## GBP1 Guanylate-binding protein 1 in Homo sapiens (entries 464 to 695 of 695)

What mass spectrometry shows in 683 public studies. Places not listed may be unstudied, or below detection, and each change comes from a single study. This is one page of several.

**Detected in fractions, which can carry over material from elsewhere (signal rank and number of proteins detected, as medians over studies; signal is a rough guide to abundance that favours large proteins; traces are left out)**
* CD4+ T cells, extracellular vesicles | #280 of 1000 (1 study)
* nasal epithelial cells, mucus | #610 of 4000 (1 study)
* bronchoalveolar lavage fluid, depleted of abundant proteins | #410 of 1700 (1 study)
* fibroblasts, cytosol | #800 of 6100 (1 study)
* iPSC-derived astrocytes, extracellular vesicles (Homo sapiens with JC polyomavirus) | #660 of 3600 (1 study)
* HUVEC, culture medium | #620 of 3100 (1 study)
* bronchial epithelial cells, mucus | #730 of 4000 (1 study)
* appendix, lysosome-enriched fraction | #590 of 2100 (1 study)
* stem cells from human exfoliated deciduous teeth, culture medium | #610 of 2100 (1 study)
* glioblastoma cells, culture medium | #640 of 2400 (1 study)
* ascites, extracellular vesicles | #740 of 2900 (1 study)
* MDA-MB-231 cells, cytosol | #940 of 4200 (1 study)
* brain microvascular endothelial cells, extracellular vesicles | #860 of 2900 (1 study)
* foreskin fibroblasts, nucleus | #1100 of 4500 (1 study)
* spinal cord, synaptoneurosomes | #1600 of 5500 (1 study)

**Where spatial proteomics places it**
* cytosol | HFFF2 cells, U2OS cells, SGBS adipocytes, SGBS preadipocytes
* cytoplasm | MRC-5 cells

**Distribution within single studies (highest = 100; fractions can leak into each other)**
* kidney cancer cell lines 100, pleura cancer cell lines 97, central nervous system cancer cell lines 91, urinary tract cancer cells 63, down to endometrium cancer cell lines 20
* HCC1187 cells 100, BT-549 cells 79, HCC1954 cells 61, HCC1937 cells 59, down to LCC2 cells 18
* BT-20 cells 100, HCC38 cells 47, MDA-MB-157 cells 31, SUM149PT cells 28, down to MCF7 cells 8
* BT-549 cells 100, MDA-MB-231 cells 92, MDA-MB-468 cells 69, HCC2157 cells 42, down to SUM185PE cells 22
* foreskin fibroblasts 100, induced pluripotent stem cells 7, embryoid bodies 7
* foreskin fibroblasts 100, embryoid bodies 16, embryonic stem cells 15
* foreskin fibroblasts 100, embryoid bodies 19, embryonic stem cells 16
* SET-2 cells 100, KG-1a cells 62, RS4;11 cells 58, EOL-1 cells 27, down to OCI-AML2 cells 1
* RPMI-7951 cells 100, SK-MEL-3 cells 23, A375 cells 18, SH-4 cells 7, down to G-361 cells 3
* TALL-104 cells 100, DND-41 cells 99, COG-LL-356h cells 75, CCRF-SB cells 72, down to KARPAS-45 cells 14
* SU.86.86 cells 100, KYSE-270 cells 2
* CAL-33 cells 100, SK-N-AS cells 42, Jurkat cells 42, HEK293T cells 4
* stromal vascular fraction 100, white adipose tissue 48, adipocytes 40
* RPE1 cells 100, U2OS cells 8, HCT116 cells 3, HEK293T cells 2
* SNU-387 cells 100, HuH-1 cells 16, HLF cells 14, PLC/PRF/5 cells 7, down to HuH-6 cells 1
* A431 cells 100, NCI-H1975 cells 44, Jurkat cells 33, LPS141 cells 32, down to BLM cells 6
* cancer-associated fibroblasts culture medium 100, lung cancer cell lines culture medium 75, colorectal cancer cell lines culture medium 66, pancreatic cancer cell lines culture medium 40
* SW1990 cells 100, Panc 10.05 cells 54, AsPC-1 cells 49, HPAC cells 41, down to PANC-1 cells 1
* SNU-387 cells 100, HuH-1 cells 16, HLF cells 14, PLC/PRF/5 cells 7, down to Huh-6 cells 1
* NCI-H1975 cells culture medium 100, NCI-H1437 cells culture medium 26
* GIN8 cells membranes 100, GIN28 cells membranes 49, GIN31 cells membranes 30, astrocytes membranes 29
* pancreatic stellate cells 100
* KURAMOCHI cells 100, A2780 cells 30, NIH:OVCAR-3 cells 16, OVSAHO cells 11, down to JHOC-5 cells 7
* BT-549 cells 100, MDA-MB-231 cells 94, MCF10A cells 4
* fractions of MDA-MB-231 cells: motile vesicles 100, blebbisomes 77, large extracellular vesicles 65, small extracellular vesicles 46

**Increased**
* human A549 cells; NS1 G184R vs NS1 G184 virus (dsRNA-binding mutant, F103/M106 background): quantified only in dsRBD mutant FM G184R (n=6)
* human A549 cells expressing doxycycline-induced V5-tagged proteins; IFNα (500 U/ml, 16 h) vs no IFNα, in V5-EGFP expressing cells: quantified only in EGFP IFN (n=3)
* human A549 cells; influenza A virus infection (18 h) vs mock: 5.4× (n=3)
* human A549 lung epithelial cells carrying an ISG15-promoter Renilla reporter (AIR cells); wild-type IFN-beta 10x vs mock: quantified only in WT IFNb 10x (n=3)
* human A549 lung epithelial cells carrying an ISG15-promoter Renilla reporter (AIR cells); IFN-beta deltaS13 1x vs mock: quantified only in dS13 IFNb 1x (n=3)
* human A549 lung epithelial cells carrying an ISG15-promoter Renilla reporter (AIR cells); IFN-beta deltaS13 10x vs mock: quantified only in dS13 IFNb 10x (n=3)
* human stem cell-derived lung alveolar type II epithelial cells; nsp15 H235A EndoU mutant vs wild-type SARS-CoV-2 (72 h): 2.6× (n=3)
* human stem cell-derived lung alveolar type II epithelial cells; nsp15 K290A EndoU mutant vs wild-type SARS-CoV-2 (72 h): 2.9× (n=3)
* cultured human aortic endothelial cells; interferon gamma vs untreated: 37× (n=2)
* ascending colon biopsies from pediatric patients; Crohn's disease affected area vs control: 12× (n=32)
* ascending colon biopsies from pediatric patients; ulcerative colitis affected area vs control: 3.4× (n=30)
* ascending colon biopsies from pediatric patients; Crohn's disease affected area vs non-affected area: 2.7× (n=32)
* human ASC/TERT1 adipose-derived mesenchymal stem cells carrying an empty vector; osteogenic induction for 14 days vs growth medium (day 0), mock control cells: 1.8× (n=3)
* immortalized fetal human astrocytes (SV40); interferon-gamma vs untreated: 15× (n=3)
* primary B cells isolated from human peripheral blood and cultured; EBV infection (4 days) vs uninfected: 2.1× (n=3)
* primary B cells isolated from human peripheral blood and cultured; EBV infection (7 days) vs uninfected: 2.6× (n=3)
* primary B cells isolated from human peripheral blood and cultured; EBV infection (14 days) vs uninfected: 2.5× (n=3)
* primary B cells isolated from human peripheral blood and cultured; EBV infection (28 days) vs uninfected: 2.3× (n=3)
* human blood outgrowth endothelial cells grown in culture; interferon gamma vs untreated: 31× (n=3)
* cultured human brain endothelial cells; interferon gamma vs untreated: 45× (n=3)
* surgically resected breast tissue from patients with triple-negative breast cancer; triple-negative breast tumor vs matched adjacent non-tumor tissue: 1.8× (n=9)
* human BT-549 breast cancer cells vs human MCF-10A breast epithelial cells; BT-549 triple-negative breast cancer cells vs non-tumorigenic MCF-10A cells: 27× (n=9)
* human Caco-2 cells; TNFa-mix vs untreated: 91× (n=6)
* human Calu-3 cells; SARS-CoV-2 infection (24 h) vs mock: 1.5× (n=3)
* human Calu-3 lung adenocarcinoma cells; ancestral SARS-CoV-2 (3 days) vs UV-inactivated ancestral virus: 2.5× (n=3)
* human Calu-3 lung adenocarcinoma cells; ancestral SARS-CoV-2 (3 days) vs not infected: 2.5× (n=3)
* human Calu-3 lung adenocarcinoma cells; alpha variant SARS-CoV-2 (3 days) vs not infected: 2.5× (n=3)
* human Calu-3 lung adenocarcinoma cells; ancestral SARS-CoV-2 (7 days) vs UV-inactivated ancestral virus: 2.1× (n=3); this study has 2 more such comparisons
* cultured human cardiac endothelial cells; interferon gamma vs untreated: 36× (n=3)
* extracellular vesicles isolated from the interstitium of human colon tissue; colon tumour vs non-tumour mucosa: 2.9× (n=10)
* colon mucosa from surgical resections of humans; inflamed Crohn's disease vs non-IBD control: 3.2× (n=8)
* colorectal cancer patient-derived organoid cells expanded in culture; interferon gamma (600 ng/ml, 48 h) vs DMSO vehicle control: 34× (n=3)
* colorectal carcinoma tissue vs colorectal adenoma tissue; colorectal cancer vs adenoma: 1.7× (n=30)
* cultured human cells; FBL knockdown vs scrambled control, 48 h: 1.3× (n=3)
* cultured human cells; FBL knockdown vs scrambled control, 96 h: 1.6× (n=3)
* pan-cytokeratin-positive keratinocytes laser-microdissected from FFPE skin biopsies of people; DRESS vs healthy skin: 3.9× (n=5)
* pan-cytokeratin-positive keratinocytes laser-microdissected from FFPE skin biopsies of people; toxic epidermal necrolysis vs healthy skin: 7.3× (n=5)
* human EW-7 Ewing sarcoma cells with doxycycline-inducible EWSR1-FLI1 shRNA; doxycycline-induced EWSR1-FLI1 knockdown vs untreated: 1.9× (n=3)
* laser-microdissected epithelial cells from human fallopian tube lesions and high-grade serous carcinoma; STIL vs FOXJ1-negative epithelium: 1.8× (n=8)
* subcellular fractions of human fibroblast cells; Sendai virus infection vs uninfected: 1.6× (n=3)
* human fibroblast cells; Sendai virus (8 h) vs uninfected: 1.6× (n=2)
* frontal cortex tissue homogenates from human donors; cerebral amyloid angiopathy vs non-demented controls (Braak 0-3): 1.5× (n=5)
* human gingival fibroblasts cultured in vitro; HSV-1 infection 36 h vs 0 h: 3.9× (n=3)
* human gingival fibroblasts cultured in vitro; HSV-1 infection 48 h vs 0 h: 4× (n=3)
* human gingival fibroblasts cultured in vitro; HSV-1 infection 72 h vs 0 h: 4.4× (n=3)
* human GSC456 glioblastoma stem cells; YRDC knockdown vs control knockdown, both in high threonine medium: 2.6× (n=4)
* human HAP1 cells; USP18 knockout vs wild type, both treated with IFN: 650× (n=3)
* human HAP1 cells; IFNα2a vs untreated, in USP18 knockout: 810× (n=3)
* human Hap1 cells; chloroquine vs untreated: 3.8× (n=2)
* human HFF-1 foreskin fibroblasts; HCMV infection (48 h) vs mock, in wild-type cells: 2.1× (n=4)
* human HFF-1 foreskin fibroblasts; HCMV infection (48 h) vs mock, in ZAP knockout cells: 2× (n=4)
* secreted proteins in serum-free conditioned medium of human HS-5 bone marrow stromal cells; LYN knockout vs wild type: quantified only in LYN KO (n=3)
* human hTERT RPE-1 retinal pigment epithelial cells; ionizing radiation-induced senescence vs proliferating cells: 2.2× (n=4)
* ionizing radiation-induced senescent human hTERT RPE-1 cells; PRDX6 siRNA vs non-targeting siRNA, in senescent cells: 1.5× (n=8)
* cultured human umbilical vein endothelial cells; interferon gamma vs untreated: 42× (n=3)
* NP-40-insoluble fraction of human IMR90 lung fibroblasts; replicative senescent vs proliferative, both ATP-supplemented: 1.6× (n=4)
* proliferative early-passage human IMR90 lung fibroblasts; DMAG-17 (3 days) vs untreated: 1.9× (n=3)
* laser-microdissected inner epidermis (excluding stratum corneum) of human skin biopsies; lesional psoriasis skin vs healthy control skin: 2.2× (n=8)
* intestinal biopsies (ileum or colon) from newly diagnosed, treatment-naive patients and healthy controls; Crohn's disease vs healthy control: 2.4× (n=67)
* small extracellular vesicles from the supernatant of human iPSC-derived astrocytes; TNFα and IL-1β stimulation (14 days) vs unstimulated: 2.4× (n=5)
* decellularized extracellular matrix deposited by iPSC-derived cardiac fibroblasts; pro-fibrotic conditions (no bFGF, higher seeding density) vs control (bFGF): 4.2× (n=3)
* human iPSC-derived cardiomyocytes; day 60 vs day 5 of maturation, wild type: quantified only in WT day 60 flat (n=3)
* human iPSC-derived cardiomyocytes; day 60 vs day 5 of maturation, cTnC D65A mutant: quantified only in D65A day 60 flat (n=3)
* human induced pluripotent stem cells differentiated into keratinocytes in culture; passage 0 vs day 17 of differentiation: 4.6× (n=5)
* macrophages differentiated from human induced pluripotent stem cells; IFNγ plus LPS (48 h) vs untreated: quantified only in M1 IFNγ+LPS (n=3)
* macrophages differentiated from human induced pluripotent stem cells; IFNγ plus LPS vs IL-4 (48 h): quantified only in M1 IFNγ+LPS (n=3)
* human iPSC-derived macrophages (KOLF2 line) differentiated in culture; LPS (6 h) vs unstimulated: 2.5× (n=3)
* human iPSC-derived macrophages (KOLF2 line) differentiated in culture; LPS (24 h) vs unstimulated: 5.7× (n=3)
* human jejunal enteroids derived from adult stem cells; basal-out suspension culture vs Matrigel culture, both in differentiation medium for 6 days: 14× (n=4)
* human jejunal enteroids derived from adult stem cells; apical-out suspension culture vs Matrigel culture, both in differentiation medium for 6 days: 32× (n=4)
* human JeKo-1 mantle cell lymphoma cells with CRISPR activation; CTL019 CAR-T cells (3 days) vs no CAR-T cells, non-targeting control: 570× (n=3)
* human JMSU1 bladder cancer cells; erdafitinib-resistant vs parental: 2× (n=3)
* cultured human kidney endothelial cells; interferon gamma vs untreated: 41× (n=3)
* kidney organoids differentiated from human induced pluripotent stem cells; day 34 vs day 22 of differentiation: 10× (n=3)
* formalin-fixed paraffin-embedded liver tissue from patients with hepatocellular carcinoma; lymphocyte-rich hepatocellular carcinoma vs adjacent normal tissue: 1.5× (n=13)
* liver tissue of adults; autoimmune hepatitis vs metabolic dysfunction-associated steatotic liver disease: 2× (n=15)
* cultured human liver endothelial cells; interferon gamma vs untreated: 33× (n=3)
* human LNCaP cells grown in charcoal-stripped serum medium; 10 nM R1881 vs ethanol vehicle: 3.6× (n=3)
* cultured human lung endothelial cells; interferon gamma vs untreated: 39× (n=3)
* monocyte-derived myeloid cells from healthy human blood donors vs monocytes from healthy human blood donors; M1 macrophages vs monocytes: 50× (n=3)
* monocyte-derived myeloid cells from healthy human blood donors vs monocytes from healthy human blood donors; M2 macrophages vs monocytes: 2.4× (n=3)
* human MCF10A cells; TGF-β1 (10 days) vs untreated: 2.2× (n=2)
* human MD55A3 melanoma cells; IFNγ (250 U/ml, 48 h) vs untreated: 51× (n=2)
* human MDA-MB-231 breast cancer cells vs human MCF-10A breast epithelial cells; MDA-MB-231 triple-negative breast cancer cells vs non-tumorigenic MCF-10A cells: 25× (n=9)
* CD14+ monocytes purified from human peripheral blood and cultured 4 h in RPMI with 5% FCS; LPS (100 ng/ml, 4 h) vs unstimulated: 3.2× (n=5)
* in vitro polarized macrophages derived from blood monocytes of healthy donors; M1 polarization (LPS + IFN-gamma) vs M2 polarization (IL-4 + IL-13): 15× (n=3)
* primary human nasal epithelial cells differentiated at air-liquid interface; SARS-CoV-2 infection (72 h) vs mock infection: 2.2× (n=6)
* human NCI-H1944 lung adenocarcinoma cells; IFN-γ (24 h) vs no IFN-γ, both with negative control siRNA: 3.8× (n=3)
* human NCI-H1944 lung adenocarcinoma cells; IFN-γ (48 h) vs no IFN-γ, both with negative control siRNA: 4× (n=3)
* human NCI-H1944 lung adenocarcinoma cells; IFN-γ (24 h) vs no IFN-γ, both with PTP4A1 siRNA: 4.4× (n=3)
* human NCI-H1944 lung adenocarcinoma cells; IFN-γ (48 h) vs no IFN-γ, both with PTP4A1 siRNA: 4.6× (n=3)
* human N/TERT keratinocytes grown on fibronectin-coated dishes for 96 h; HPV8 E7 expression vs empty vector: 1.7× (n=6)
* human epithelial ovarian cancer cells; re-adherent cells vs spheroids: 1.4× (n=3)
* human OVCAR-8 ovarian cancer cells; ATG9A knockout vs sgGAL4 control: 1.6× (n=3)
* formalin-fixed paraffin-embedded pancreas tissue from people; pancreatic ductal adenocarcinoma vs normal: 5.3× (n=9)
* human pancreatic ductal adenocarcinoma cells; sotorasib (3 days) vs DMSO: 1.6× (n=3)
* human pancreatic ductal adenocarcinoma cells; sotorasib (5 days) vs DMSO: 1.9× (n=3)
* pancreatic cells differentiated in vitro from human embryonic stem cell line HUES8; day 59 duct-like organoids vs day 13 pancreatic progenitors: 2.5× (n=3)
* human PC-3 prostate cancer cells; long-term zinc treatment vs untreated: 19× (n=3)
* human ReNcell neural stem cells differentiated into neurons; day 8 vs day 0 of neuronal induction, 2D culture: 2.1× (n=2)
* human ReNcell neural stem cells differentiated into neurons; day 18 vs day 0 of neuronal induction, 2D culture: 2.8× (n=2)
* human RPE1 cells arrested in G1 with palbociclib; palbociclib 6 days vs 2 days: 1.8× (n=3)
* human RPE1 cells arrested in G1 with palbociclib; palbociclib alone (enlarged) vs palbociclib plus Torin1 for 6 days: 2× (n=3)
* human RPE1 cells arrested in G1 with palbociclib; enlarged cells vs contact-inhibited cells, both in palbociclib for 6 days: 1.4× (n=3)
* human SEM B-cell acute lymphoblastic leukemia cells carrying an auxin-inducible degron on CTCF; CTCF degradation by IAA (24 h) vs untreated: 1.4× (n=3)
* human SEM B-cell acute lymphoblastic leukemia cells carrying an auxin-inducible degron on CTCF; CTCF degradation by IAA (48 h) vs untreated: 1.8× (n=3)
* human SH-SY5Y neuroblastoma cells; differentiation for 10 days vs undifferentiated, wild type: 2× (n=3)
* human SK-HEP-1 hepatocellular carcinoma cells; 3D culture vs 2D culture: 1.7× (n=4)
* full-thickness skin biopsies from leg wounds of healthy older adults; 2 days after wounding vs 1 day after wounding: 1.5× (n=14)
* full-thickness skin biopsies from leg wounds of healthy older adults; 7 days after wounding vs 1 day after wounding: 1.3× (n=14)
* human SNU-C5 colorectal cancer cells; IFNγ priming vs no priming, both infected with EPEC-0 for 2 h: 21× (n=2)
* human SNU-C5 colorectal cancer cells; IFNγ priming vs no priming, both infected with EPEC-1 for 2 h: 9.7× (n=2)
* laser-microdissected grey matter of temporal cortex from human post-mortem brain; semantic dementia vs non-demented controls: 1.8× (n=22)
* post-mortem middle temporal lobe grey matter from human donors; early-onset Alzheimer's disease vs age-matched cognitively unimpaired younger controls: 1.5× (n=11)
* formalin-fixed paraffin-embedded testis biopsies from men with azoospermia; hypospermatogenesis vs obstructive azoospermia with normal spermatogenesis: 2× (n=9)
* formalin-fixed paraffin-embedded testis biopsies from men with azoospermia; Sertoli cell only syndrome vs obstructive azoospermia with normal spermatogenesis: 2.6× (n=9)
* PMA-differentiated human THP-1 cells expressing dCas9-KRAB (CRISPRi); LPS (100 ng/ml, 8 h) vs unstimulated: 3.6× (n=6)
* PMA-differentiated human THP-1 macrophages; heat-inactivated MVA (12 h) vs mock-infected (12 h): 18× (n=2)
* serum-free conditioned medium from PMA-differentiated human THP-1 macrophages; M1 polarisation (IFN-γ and LPS) vs unpolarised M0: quantified only in M1 (n=3)
* PMA-differentiated human THP-1 macrophages; LPS + IFNγ (48 h) vs PBS control: 37× (n=4)
* secretome (serum-free conditioned medium) of PMA-differentiated human THP-1 macrophages; M1 polarization (LPS + IFN-γ, 24 h) vs resting M0, wild-type cells: quantified only in WT M1 (n=3)
* PMA-differentiated human THP-1 macrophages; M1-like polarization (IFN-gamma + LPS) vs M0 macrophages: quantified only in M1 (n=3)
* human U251 glioblastoma cells under continuous temozolomide treatment; temozolomide for 10 days vs untreated: 1.7× (n=5)
* human U251 glioblastoma cells under continuous temozolomide treatment; temozolomide for 13 days vs untreated: 1.7× (n=5)
* human U251 glioblastoma cells under continuous temozolomide treatment; temozolomide for 21 days vs untreated: 2× (n=5)
* human U-2 OS osteosarcoma cells; IFN-γ (24 h) vs untreated control at 24 h: 13× (n=3)
* human WI-38 fibroblasts made senescent by etoposide treatment; RAD23B siRNA vs non-targeting control siRNA, in etoposide-induced senescent cells: 1.7× (n=4)
* human WI-38 fibroblasts replicatively senescent at population doubling level 68; RAD23B siRNA vs non-targeting control siRNA, in replicatively senescent cells: 1.4× (n=4)

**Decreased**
* human 22Rv1 prostate cancer cells vs human RWPE-1 benign prostate epithelial cells; 22Rv1 prostate cancer cells vs benign RWPE-1 cells, both in MEM: 1.7× (n=3)
* aortic valve tissue from human patients; severe calcific aortic stenosis vs non-stenotic controls: 6.6× (n=9)
* human ARPE-19 retinal pigment epithelial cells; Y-39983 ROCK inhibitor (1 µM, 48 h) vs vehicle control: 1.6× (n=3)
* primary human brain astrocytes cultured from healthy cortical tissue; HIV-1 and SARS-CoV-2 co-infection vs mock: 1.7× (n=3)
* esophageal biopsies from humans; Barrett's esophagus vs normal esophagus: 2.1× (n=5)
* esophageal epithelial biopsies from adults; eosinophilic esophagitis vs healthy control: 3.5× (n=10)
* human EW-22 Ewing sarcoma cells with doxycycline-inducible EWSR1-FLI1 shRNA; doxycycline-induced EWSR1-FLI1 knockdown vs untreated: 1.6× (n=3)
* human HCC827 lung adenocarcinoma cells; gefitinib-resistant HCC827/GR vs parental HCC827: 2.2× (n=3)
* CD34-positive hematopoietic stem cells from mobilized peripheral blood of healthy donors, expanded in vitro; 14 days on 3D PDMS scaffolds vs day 0: 1.7× (n=4)
* 3D spheroids of primary human hepatocytes; serum-free substitute vs fetal bovine serum at seeding, 1 week culture: 1.8× (n=4)
* 3D spheroids of primary human hepatocytes; serum-free substitute vs fetal bovine serum at seeding, 3 weeks culture: 1.7× (n=4)
* human HFFF-TERT fibroblasts; MG132 (from 2 h after infection) vs no MG132, in vaccinia virus infection at 12 h: 1.5× (n=3)
* human induced pluripotent stem cells 201B7 vs human dermal fibroblasts HDF1388 in culture; iPSC 201B7 vs parental dermal fibroblasts: quantified only in Fibroblasts (n=3)
* human JeKo-1 mantle cell lymphoma cells with CRISPR activation; RNF19B activation vs non-targeting control, both after CTL019 CAR-T cells: 4.8× (n=3)
* immortalized human KM155C25 skeletal muscle satellite cells; differentiation day 3 (72 h) vs proliferating myoblasts (day -1): 1.3× (n=3)
* immortalized human KM155C25 skeletal muscle satellite cells; differentiation day 4 (96 h) vs proliferating myoblasts (day -1): 1.3× (n=3)
* human LNCaP prostate cancer cells vs human RWPE-1 benign prostate epithelial cells; LNCaP prostate cancer cells vs benign RWPE-1 cells, both in MEM: 2.6× (n=3)
* human MCF-7 breast cancer cells; 3T3-L1A-derived extracellular vesicles (2 µg/ml, 48 h) vs untreated: 1.6× (n=9)
* primary human monocyte-derived macrophages differentiated in vitro from blood CD14+ monocytes; M2a (M-CSF, then IL-4 and IL-13) vs M1 (GM-CSF, then LPS and IFN-γ): 18× (n=4)
* primary human monocyte-derived macrophages differentiated in vitro from blood CD14+ monocytes; M2c (M-CSF, then IL-10) vs M1 (GM-CSF, then LPS and IFN-γ): 16× (n=4)
* human monocyte-derived macrophages; metformin vs no metformin, both with IFN-gamma: 1.5× (n=8)
* human NCI-H929 multiple myeloma cells; KANSL2 overexpression vs empty-vector control: 1.4× (n=4)
* human OCI-Ly18 diffuse large B cell lymphoma cells; EZH2 inhibitor vs DMSO: 2.4× (n=4)
* human high-grade serous ovarian cancer cells; BCL2 inhibitor (72 h) vs DMSO: 4.9× (n=3)
* human high-grade serous ovarian cancer cells; MEK inhibitor (72 h) vs DMSO: 3.9× (n=3)
* human PC3 prostate cancer cells vs human RWPE-1 benign prostate epithelial cells; PC3 prostate cancer cells vs benign RWPE-1 cells, both in MEM: 2× (n=3)
* human RD embryonal rhabdomyosarcoma cells; STAU1 knockdown vs control: 2.4× (n=3)
* human RWPE-1 benign prostate epithelial cells; KSFM vs MEM culture medium in RWPE-1 cells: 2.4× (n=3)
* skin tape strips from adults with moderate-to-severe atopic dermatitis, abrocitinib arm; abrocitinib 4 weeks vs before treatment, lesional skin: 1.9× (n=11)
* human SNU475 hepatocarcinoma cells; PRDX6 knockout vs wild type: 2.8× (n=4)
* in vitro stimulated primary human T cells; chronic vs acute stimulation at day 8: 2.4× (n=3)
* human T-5H-FC#1 myxoid liposarcoma model cells transduced with lentiviral shRNA, grown as adherent monolayer cultures; GPX1 shRNA knockdown vs non-targeting control shRNA: 2.9× (n=3)
* PMA-differentiated human THP-1 macrophages stimulated with LPS and IFNγ for 3 h; 2-bromopalmitate vs DMSO vehicle: 3.4× (n=3)
* PMA-differentiated human THP-1 macrophages; fucoidan (50 µg/ml) vs no fucoidan, both M1-like polarized: 2.3× (n=3)
* human U251 glioblastoma cells; 10 µM L41 (72 h) vs untreated: 1.7× (n=3)

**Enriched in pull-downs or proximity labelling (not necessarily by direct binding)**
* human cerebrospinal fluid peptides in the flow-through of mixed-mode anion exchange glycopeptide enrichment; nanoparticle set A enrichment vs no nanoparticles: quantified only in Nanoparticle A (n=2)
* streptavidin pull-downs of biotinylated proteins from human MRC-5/hTERT lung fibroblasts expressing TurboID fusions; STAT1-TurboID vs TurboID-GFP, no IFN-α2: quantified only in STAT1 0 min (n=3)
* streptavidin pull-downs of biotinylated proteins from human MRC-5/hTERT lung fibroblasts expressing TurboID fusions; STAT1-TurboID vs TurboID-GFP, both with IFN-α2 for 20 min: quantified only in STAT1 20 min (n=3)
* streptavidin pull-downs of biotinylated proteins from human MRC-5/hTERT lung fibroblasts expressing TurboID fusions; TYK2-TurboID vs TurboID-GFP-NES, no IFN-α2: quantified only in TYK2 0 min (n=3)
* streptavidin pull-downs of biotinylated proteins from human MRC-5/hTERT lung fibroblasts expressing TurboID fusions; TYK2-TurboID vs TurboID-GFP-NES, both with IFN-α2 for 20 min: quantified only in TYK2 20 min (n=3)

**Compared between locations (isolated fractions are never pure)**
* Homo sapiens; primary adipocytes vs stromal vascular fraction: 2.5× lower (n=7)
* Homo sapiens ascites; EV-rich SEC fraction vs bulk protein SEC fraction: 13× higher (n=12)
* extracellular vesicles isolated by density gradient from postmortem brain tissue of individuals with Alzheimer's disease; density fraction 4 (endo-lysosomal-enriched EVs) vs fraction 1 (plasma membrane-enriched EVs): 2× lower (n=8)
* extracellular vesicles isolated by density gradient from postmortem brain tissue of individuals with Alzheimer's disease; density fraction 8 vs fraction 1: quantified only in Fraction 1 (n=5)
* archival FFPE triple-negative breast cancer tissue, laser-microdissected cellular neighborhoods; immune-enriched vs tumor-enriched cellular neighborhood: 2.2× higher (n=4)
* Homo sapiens culture medium; CAF secretome vs colorectal cancer cell secretome: 1.6× higher (n=9)
* Homo sapiens; cancer-associated fibroblasts vs cancer cell lines: 23× higher (n=3)
* Homo sapiens CD4+ T cells; nucleus vs cytosol, resting cells: 5.7× lower (n=3)
* Homo sapiens CD4+ T cells; membrane/organelle fraction vs cytosol, resting cells: 3.8× lower (n=3)
* Homo sapiens; CD8+ T cells vs B cells: 5.1× higher (n=4)
* Homo sapiens; fibroblasts vs iPSCs: 13× higher (n=3)
* Homo sapiens; foreskin fibroblasts vs H9 embryonic stem cells: 6.9× higher (n=3)
* Homo sapiens; foreskin fibroblasts vs HS980 embryonic stem cells: 6.1× higher (n=3)
* Homo sapiens foreskin fibroblasts; nuclear vs cytoplasmic fraction, mock-infected: 2.8× higher (n=3)
* Homo sapiens; KURAMOCHI vs OVSAHO cells: 8.9× higher (n=6)
* Homo sapiens; KURAMOCHI vs NIHOVCAR3 cells: 6.3× higher (n=6)
* Homo sapiens; KURAMOCHI vs CAOV3 cells: 12× higher (n=6)
* extracellular vesicles from human MDA-MB-231 breast cancer cells; MoVes vs small EVs: 2.2× higher (n=3)
* Homo sapiens; monocytes vs CD8+ T cells: 8.2× lower (n=4)
* Homo sapiens; whole adipose tissue vs stromal vascular fraction: 1.9× lower (n=7)

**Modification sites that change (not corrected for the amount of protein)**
* K246 GlyGly(K) remnant of ubiquitin and ISG15 conjugation (P32455): lipid droplets isolated from oleic acid-treated, Mycobacterium tuberculosis-infected human THP-1 macrophages; ISG15 knockdown vs control: 2.1× lower (n=3)
* K51 GlyGly(K) remnant of ubiquitin and ISG15 conjugation (P32455): lipid droplets isolated from oleic acid-treated, Mycobacterium tuberculosis-infected human THP-1 macrophages; ISG15 knockdown vs control: 2.8× lower (n=3)